## KTI12 Protein KTI12 in Saccharomyces cerevisiae

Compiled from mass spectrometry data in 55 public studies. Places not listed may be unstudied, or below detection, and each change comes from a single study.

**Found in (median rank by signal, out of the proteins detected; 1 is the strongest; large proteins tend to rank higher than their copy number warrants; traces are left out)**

• cultured cells — rank 1700 of 3500 (54 studies, middle half 1400 to 2000)

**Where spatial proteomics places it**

• cytosol — yeast cells

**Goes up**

• Saccharomyces cerevisiae chemostat cultures at dilution rate 0.2 per hour | nitrogen limitation (C/N 30) vs carbon limitation | 2.2× (n=2)
• Saccharomyces cerevisiae chemostat cultures at dilution rate 0.2 per hour | nitrogen limitation (C/N 50) vs carbon limitation | 2.1× (n=2)
• Saccharomyces cerevisiae chemostat cultures at dilution rate 0.2 per hour | nitrogen limitation (C/N 115) vs carbon limitation | 2.6× (n=2)
• Saccharomyces cerevisiae cells | 2 h recovery vs YPE growth, wild type | 1.6× (n=3)

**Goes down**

• Saccharomyces cerevisiae cells | 37 °C for 60 min vs 25 °C, wild type | 2.2× (n=3)
• Saccharomyces cerevisiae cells | 42 °C for 60 min vs 25 °C, Hsf1-depleted Msn2/4-deleted cells | 2.1× (n=3)
• Saccharomyces cerevisiae cells | ethanol vs glucose as carbon source, wild type | 1.9× (n=4)